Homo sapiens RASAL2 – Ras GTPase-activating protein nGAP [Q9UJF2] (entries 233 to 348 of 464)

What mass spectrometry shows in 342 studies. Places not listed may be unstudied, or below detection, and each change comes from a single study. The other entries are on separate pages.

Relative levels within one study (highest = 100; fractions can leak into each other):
- COR-L24 cells 100, KYSE-270 cells 55, SU.86.86 cells 38, TT cells 6
- CAL-33 cells 100, SK-N-AS cells 85, HEK293T cells 47, Jurkat cells 35
- RPE1 cells 100, U2OS cells 60, HEK293T cells 44, HCT116 cells 39
- NCI-H1975 cells 100, SK-MEL-2 cells 89, A431 cells 65, BLM cells 57, down to MCF7 cells 8
- SW1990 cells 100, Panc 10.05 cells 86, PANC-1 cells 53, HPAC cells 43, down to AsPC-1 cells 19

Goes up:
- human A375 melanoma cells; riboflavin-deficient vs 1 µM riboflavin medium, 144 h: 1.6-fold (n=5)
- human A375 melanoma cells; CR-1-31-B (10 nM, 36 h) vs DMSO: 1.7-fold (n=4)
- BRAF-inhibitor-resistant human A375R melanoma cells selected with PLX4032; CR-1-31-B (10 nM, 36 h) vs DMSO: 1.5-fold (n=4)
- human ASC/TERT1 adipose-derived mesenchymal stem cells carrying an empty vector; osteogenic induction for 14 days vs growth medium (day 0), mock control cells: 1.5-fold (n=3)
- human ASC/TERT1 adipose-derived mesenchymal stem cells carrying a control shRNA vector; osteogenic induction for 14 days vs growth medium (day 0), control shRNA cells: 1.5-fold (n=3)
- human Calu-3 lung adenocarcinoma cells; ancestral SARS-CoV-2 (7 days) vs UV-inactivated ancestral virus: 1.4-fold (n=3)
- human Calu-3 lung adenocarcinoma cells; ancestral SARS-CoV-2 (7 days) vs not infected: 1.3-fold (n=3)
- human Calu-3 lung adenocarcinoma cells; alpha variant SARS-CoV-2 (7 days) vs not infected: 1.6-fold (n=3)
- human neural stem cells differentiated in culture for 14 days vs human neural stem cells in culture; 14 days of differentiation (PBS) vs undifferentiated: 1.6-fold (n=3)
- embryoid bodies differentiated from human HS980 embryonic stem cells vs human HS980 embryonic stem cells; embryoid body differentiation vs undifferentiated stem cells: 1.3-fold (n=3)
- human HT-1080 cells; NCGC-6782 (1 µM, 24 h) vs DMSO: 2.4-fold (n=4)
- human hiPSC-derived Ngn2-induced neurons vs human hiPSCs; Ngn2-induced neurons (18 days) vs hiPSCs: 7.1-fold (n=2)
- human iPSC-derived cardiomyocytes; day 60 vs day 5 of maturation, cTnC D65A mutant: 8.7-fold (n=3)
- human induced pluripotent stem cells differentiated into keratinocytes in culture; day 17 of differentiation vs day 0: 1.8-fold (n=5)
- human K029A melanoma cells; chronic BRAF-inhibitor resistant vs parental, both DMSO-treated: 1.3-fold (n=3)
- human K029A melanoma cells; pitavastatin plus GGPP vs pitavastatin alone, in BRAF-inhibitor resistant cells: 1.4-fold (n=3)
- human K562 chronic myeloid leukemia cells and their imatinib-resistant derivative ImR; imatinib-resistant ImR vs parental K562, both drug-free: 3.3-fold (n=4)
- human LUHMES cells differentiated towards neurons in culture; day 15 of differentiation vs day 0, wild type: 2-fold (n=3)
- human MCF10A cells; TGF-β1 (10 days) vs untreated: 1.6-fold (n=2)
- human MDA-MB-231 breast cancer cells vs human MCF-10A breast epithelial cells; MDA-MB-231 triple-negative breast cancer cells vs non-tumorigenic MCF-10A cells: 2.4-fold (n=9)
- monocyte-derived myeloid cells from healthy human blood donors; CAF-induced MDSC vs immature dendritic cells: 1.8-fold (n=3)
- human PaTu-8902 pancreatic cancer cells; 5 uM brequinar (7 days) vs DMSO: 1.5-fold (n=3)
- human induced pluripotent stem cell-derived retinal pigment epithelium monolayers; 12 h after enzymatic dissociation vs undissociated monolayer: 1.3-fold (n=3)
- human SUM159 breast cancer cells; MZ1-resistant vs parental: 2.9-fold (n=4)
- human UM-Chor1 chordoma cells expressing Cas9; TBXT-inhibiting DARPin D4 vs control DARPin E3_5, both with non-targeting sgRNA: 2-fold (n=3)
- human UM-Chor1 chordoma cells expressing Cas9; TBXT-inhibiting DARPin D4 vs control DARPin E3_5, both with IGFBP3 knockout: 1.9-fold (n=3)

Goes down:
- human 22Rv1 prostate cancer cells vs human RWPE-1 benign prostate epithelial cells; 22Rv1 prostate cancer cells vs benign RWPE-1 cells, both in MEM: 2.1-fold (n=3)
- brain organoids derived from human induced pluripotent stem cells; prototypic OROV BeAn infection vs mock: 2.4-fold (n=3)
- brain organoids derived from human induced pluripotent stem cells; novel reassortant OROV infection vs mock: 2.3-fold (n=3)
- human BxPC-3 pancreatic ductal adenocarcinoma cells; RS-35d (20 µM, 24 h) vs DMSO vehicle: 3.6-fold (n=3)
- human HCT-116 colon cancer cells; CB039 (24 h) vs DMSO: 1.5-fold (n=4)
- human HEK293T cells; MG132 vs DMSO in cysteine-free medium: 1.6-fold (n=4)
- human HMC3 microglial cells; narciclasine (24 h) vs DMSO: 1.7-fold (n=3)
- human HMC3 microglial cells; Torin2 (24 h) vs DMSO: 1.9-fold (n=3)
- human hTERT RPE-1 retinal pigment epithelial cells; ionizing radiation-induced senescence vs proliferating cells: 1.7-fold (n=4)
- proliferative early-passage human IMR90 lung fibroblasts; serum starvation (0.01% FBS, 1 day) vs complete medium: 1.9-fold (n=3)
- induced hepatocytes differentiated from human iPSCs in culture vs human induced pluripotent stem cells; induced hepatocytes vs iPSCs, both control: 1.7-fold (n=5)
- H9 human embryonic stem cells differentiating into induced neurons by NGN2 induction; day 1 vs day 0 of neuronal differentiation: 1.5-fold (n=2)
- H9 human embryonic stem cells differentiating into induced neurons by NGN2 induction; day 2 vs day 0 of neuronal differentiation: 1.5-fold (n=2)
- H9 human embryonic stem cells differentiating into induced neurons by NGN2 induction; day 4 vs day 0 of neuronal differentiation: 2-fold (n=2)
- H9 human embryonic stem cells differentiating into induced neurons by NGN2 induction; day 6 vs day 0 of neuronal differentiation: 1.9-fold (n=2); this study has 3 more such comparisons
- human induced pluripotent stem cells 201B7 vs human dermal fibroblasts HDF1388 in culture; iPSC 201B7 vs parental dermal fibroblasts: 3.2-fold (n=3)
- human KOLF2.1J iPSCs differentiated into neurons in culture; day 3 of neuronal differentiation vs undifferentiated iPSCs: 1.8-fold (n=5)
- human KOLF2.1J iPSCs differentiated into neurons in culture; day 7 of neuronal differentiation vs undifferentiated iPSCs: 2.3-fold (n=5)
- human Ff-I01 iPSCs differentiated into hepatocyte-like cells in 2D culture; day 4 of differentiation vs day 0 iPSCs: 1.5-fold (n=2)
- human Ff-I01 iPSCs differentiated into hepatocyte-like cells in 2D culture; day 11 of differentiation vs day 0 iPSCs: 1.4-fold (n=3)
- human Ff-I01 iPSCs differentiated into hepatocyte-like cells in 2D culture; day 13 of differentiation vs day 0 iPSCs: 1.4-fold (n=3)
- human Ff-I01 iPSCs differentiated into hepatocyte-like cells in 2D culture; day 17 of differentiation vs day 0 iPSCs: 2.4-fold (n=2)
- human K029A melanoma cells; pitavastatin (24 h) vs DMSO, in BRAF-inhibitor resistant cells: 1.4-fold (n=3)
- human LNCaP prostate cancer cells vs human RWPE-1 benign prostate epithelial cells; LNCaP prostate cancer cells vs benign RWPE-1 cells, both in MEM: quantified only in RWPE-1 MEM (n=3)
- human MCF7 breast cancer cells; long-term estrogen-deprived (LTED) vs parental, both serum-starved and unstimulated: 3-fold (n=3)
- human MCF7 breast cancer cells; tamoxifen-resistant (TAMR) vs parental, both serum-starved and unstimulated: 1.7-fold (n=3)
- human MCF7 breast cancer cells; tamoxifen-resistant (TAMR) cells with 4-hydroxytamoxifen vs parental cells in normal medium: 1.8-fold (n=3)
- human MCF7 breast cancer cells; long-term estrogen deprivation vs parental regular medium: 2.2-fold (n=3)
- human MDA-MB-231 triple-negative breast cancer cells; cisplatin-resistant vs cisplatin-sensitive: 1.8-fold (n=3)
- human MDA-MB-231 breast cancer cells; palbociclib (7 days) vs DMSO, in serum-containing medium: 1.3-fold (n=2)
- human MDA-MB-231 breast cancer cells; actinomycin D (18 h) vs untreated: 1.8-fold (n=5)
- human NCI-H1944 lung adenocarcinoma cells; IFN-γ (48 h) vs no IFN-γ, both with PTP4A1 siRNA: 1.3-fold (n=3)
- hSYN1::dTomato-positive cells FACS-sorted from telencephalic organoids grown from human H9 dual reporter stem cells; day 120 vs day 40 in hSYN1::dTomato+ neurons: 1.6-fold (n=3)
- human PANC-1 pancreatic cancer cells; RMC-7977 (168 h) vs DMSO: 1.7-fold (n=3)
- pancreatic cells differentiated in vitro from human embryonic stem cell line HUES8; day 59 duct-like organoids vs day 13 pancreatic progenitors: 1.5-fold (n=3)
- human PaTu-8988T pancreatic cancer cells; 5 uM brequinar (24 h) vs DMSO: 1.9-fold (n=3)
- human PC3 prostate cancer cells vs human RWPE-1 benign prostate epithelial cells; PC3 prostate cancer cells vs benign RWPE-1 cells, both in MEM: 2.6-fold (n=3)
- human ReNcell neural stem cells differentiated into neurons; day 18 vs day 0 of neuronal induction, 3D culture: 1.4-fold (n=2)
- human RWPE-1 benign prostate epithelial cells; KSFM vs MEM culture medium in RWPE-1 cells: 1.6-fold (n=3)
- human SEM B-cell acute lymphoblastic leukemia cells carrying an auxin-inducible degron on CTCF; CTCF degradation by IAA (24 h) vs untreated: 1.4-fold (n=3)
- human SEM B-cell acute lymphoblastic leukemia cells carrying an auxin-inducible degron on CTCF; CTCF degradation by IAA (48 h) vs untreated: 1.5-fold (n=3)
- chromatin fraction of human U2OS cells; H2O2 (20 min) vs untreated: 2.1-fold (n=4)
- chromatin fraction of human U2OS cells; H2O2 (60 min) vs untreated: 1.7-fold (n=4)
- human VCaP prostate cancer cells after 2 days in hormone-deprived medium; 1 nM R1881 for 14 h vs DMSO: 1.6-fold (n=3)
- human VCaP prostate cancer cells after 2 days in hormone-deprived medium; 1 nM R1881 for 28 h vs DMSO: 2-fold (n=3)

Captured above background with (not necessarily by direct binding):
- PhastID proximity-labeling streptavidin pull-downs from human A549 cells; wild-type KRAS PhastID pull-down vs no-bait control: 25-fold (n=3)
- PhastID proximity-labeling streptavidin pull-downs from human A549 cells; KRAS G12C PhastID pull-down vs no-bait control: 18-fold (n=3)
- PhastID proximity-labeling streptavidin pull-downs from human A549 cells; KRAS G12D PhastID pull-down vs no-bait control: 14-fold (n=3)
- PhastID proximity-labeling streptavidin pull-downs from human A549 cells; KRAS G12V PhastID pull-down vs no-bait control: 14-fold (n=3)
- streptavidin pull-downs of biotinylated proteins from CD9-knockout human A549 lung epithelial cells; CD9-TurboID vs cytosolic TurboID, 60 min biotin: quantified only in CD9 uninfected 60 min (n=3)
- streptavidin pull-downs of biotinylated proteins from human cells with doxycycline-inducible TurboID fusions; RAF1 catalytic domain-TurboID vs GFP-TurboID, both in full medium: 2.8-fold (n=3)
- streptavidin pull-downs of biotinylated proteins from human cells with doxycycline-inducible TurboID fusions; RAF1 catalytic domain-TurboID vs GFP-TurboID, both serum starved for 20 h: 2.3-fold (n=3)
- streptavidin pull-downs of biotinylated proteins from human cells with doxycycline-inducible TurboID fusions; RAF1 catalytic domain-TurboID vs GFP-TurboID, both amino acid starved for 30 min: 2.7-fold (n=3)
- anti-CK1α immunoprecipitates from human cultured cells; wild-type (0 h) CK1α pull-down vs CK1α knockout: 3.2-fold (n=4)
- anti-CK1α immunoprecipitates from human cultured cells; wild-type (2 h) CK1α pull-down vs CK1α knockout: 2.9-fold (n=4)
- streptavidin pull-downs from human Flp-In T-REx HEK293 cells expressing BirA* fusion proteins, treated with tetracycline and biotin; EPHB6-BirA*-FLAG pull-down vs YFP-BirA*-FLAG control: quantified only in EPHB6 bait (n=3)
- streptavidin pull-downs of miniTurbo proximity labelling in human Flp-In T-REx 293 cells; LYN-miniTurbo pull-down vs GFP-miniTurbo, both DMSO: 6.1-fold (n=3)
- streptavidin pull-downs of biotinylated proteins from human Flp-In T-REx 293 cells expressing TurboID fusions; TurboID-TMEM192 vs cytosolic TurboID-NES, both after starvation and replenishment: 5.3-fold (n=3)
- anti-FLAG pull-downs from human HEK293T cells; FLAG-SCRIB pull-down vs control pull-down: quantified only in SCRIB bait (n=9)
- streptavidin pull-downs from human HEK293T cells; miniTurbo-CSNK1G1 (30 min biotin) vs miniTurbo-V5 alone (60 min biotin): quantified only in CK1γ1 bait (n=3)
- streptavidin pull-downs from human HEK293T cells; miniTurbo-CSNK1G2 (30 min biotin) vs miniTurbo-V5 alone (60 min biotin): quantified only in CK1γ2 bait (n=3)
- streptavidin pull-downs from human HEK293T cells; miniTurbo-CSNK1G3 (30 min biotin) vs miniTurbo-V5 alone (60 min biotin): quantified only in CK1γ3 bait (n=3)
- streptavidin pull-downs from human HEK293 T-REx cells expressing BirA*-FLAG fusions, induced with tetracycline and treated with biotin; EPHA2-BirA*-FLAG BioID vs YFP-BirA*-FLAG control: 9.5-fold (n=3)
- streptavidin pull-downs of biotinylated proteins from human HEK293 T-REx cells expressing miniTurboID-V5; PRICKLE2 miniTurboID vs miniTurboID alone: 12-fold (n=5)
- streptavidin pull-downs of biotinylated proteins from human HEK293 T-REx cells expressing miniTurboID-V5; PRICKLE3 miniTurboID vs miniTurboID alone: 4.8-fold (n=5)
- anti-p53 (DO1) RIME pull-downs from nuclei of human HepG2 cells; p53 pull-down vs IgG control, in starvation medium: quantified only in p53 starvation (n=3)
- GFP-Trap pull-downs from human hTERT-RPE1 cells stably expressing GFP-WDFY2 vs GFP-Trap pull-downs from human hTERT-RPE1 cells stably expressing GFP; GFP-WDFY2 pull-down vs GFP alone: quantified only in GFP-WDFY2 (n=3)
- anti-AAK1 immunoprecipitates from human hTERT RPE1 cells; anti-AAK1 IP from wild-type vs AAK1 knockout cells: 43-fold (n=4)
- centrosome-bait immunoprecipitates from iPSC-derived human neural stem cells (day 15); CDK5RAP2 pull-down vs no-antibody control, DMSO-treated: quantified only in CDK5RAP2 DMSO (n=4)
- centrosome-bait immunoprecipitates from iPSC-derived human neural stem cells (day 15); CDK5RAP2 pull-down vs no-antibody control, both nocodazole-treated: quantified only in CDK5RAP2 nocodazole (n=4)
- anti-GFP pull-downs from human MDA-MB-231 breast cancer cells stably expressing GFP or GFP-PRICKLE1; GFP-PRICKLE1 pull-down vs GFP alone: quantified only in GFP-PRICKLE1 (n=2)
- streptavidin pull-downs of biotinylated proteins from human MRC-5/hTERT lung fibroblasts expressing TurboID fusions; TYK2-TurboID vs TurboID-GFP-NES, no IFN-α2: quantified only in TYK2 0 min (n=3)
- streptavidin pull-downs of biotinylated proteins from human MRC-5/hTERT lung fibroblasts expressing TurboID fusions; TYK2-TurboID vs TurboID-GFP-NES, both with IFN-α2 for 120 min: quantified only in TYK2 120 min (n=3)
- streptavidin pull-downs from human NB4 promyelocytic leukemia cells differentiated with ATRA for 7 days; BirA-KINDLIN3 vs wild type, both without added biotin: 3-fold (n=3)
- streptavidin pull-downs from a human pancreatic cell line (KP4, Suit-2 or h6c7) expressing BirA* constructs; BirA*-KRasG12V pull-down vs BirA* alone, cells on plastic dishes: 3.5-fold (n=3)
- anti-BCOR and control IgG immunoprecipitates from low-passage human retinoblastoma cell lines; BCOR pull-down vs IgG control: quantified only in BCOR pulldown (n=3)
- pull-downs from nuclear and chromatin lysates of human THP-1 cells; CDK11 pull-down vs rabbit IgG, DMSO-treated cells: quantified only in CDK11 DMSO (n=3)
- pull-downs from nuclear and chromatin lysates of human THP-1 cells; CDK11 pull-down vs rabbit IgG, OTS964-treated cells: quantified only in CDK11 OTS964 (n=3)

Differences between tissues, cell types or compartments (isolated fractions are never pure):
- Homo sapiens cultured cells; nucleus vs cytoplasm in mock-infected cells: 8.1-fold lower (n=4)
- Homo sapiens; fibroblasts vs iPSCs: 1.4-fold higher (n=3)
- Homo sapiens; foreskin fibroblasts vs H9 embryonic stem cells: 1.4-fold higher (n=3)
- extracellular vesicles from human MDA-MB-231 breast cancer cells; MoVes vs small EVs: 1.6-fold higher (n=3)
- Homo sapiens; RKO cells vs iPSCs: 2.4-fold lower (n=3)

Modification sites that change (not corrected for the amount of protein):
- S16 phosphorylation (Q9UJF2): human 59M ovarian cancer cells; carboplatin vs untreated, control siRNA: 1.8-fold lower (n=4)
- S16 phosphorylation (Q9UJF2): differentiated human SGBS adipocytes at day 12; 2 µM rosiglitazone vs solvent control: 1.6-fold lower (n=4)